**Methanococcus maripaludis CBS domain-containing protein (MMP1251)**

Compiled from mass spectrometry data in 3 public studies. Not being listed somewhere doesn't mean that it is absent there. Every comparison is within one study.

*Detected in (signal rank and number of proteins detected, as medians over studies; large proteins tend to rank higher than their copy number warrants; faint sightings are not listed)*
- cultured cells (Methanococcus maripaludis with Desulfovibrio vulgaris); #300 of 3000 (1 study)
- cultured cells; #220 of 730 (3 studies, 140 to 240)

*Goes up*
- HR2 coculture sample 300 vs ancestral coculture — syntrophic coculture of Methanococcus maripaludis and Desulfovibrio vulgaris — 1.6× (n=5)